NCU02695 HMG box domain-containing protein in Neurospora crassa

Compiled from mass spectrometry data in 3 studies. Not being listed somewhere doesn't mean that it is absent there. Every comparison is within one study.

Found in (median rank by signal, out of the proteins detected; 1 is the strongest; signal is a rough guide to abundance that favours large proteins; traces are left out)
mycelium  no. 450 of 3600 (1 study)
conidia  no. 450 of 3600 (1 study)
cultured cells  no. 500 of 3200 (2 studies, 330 to 680)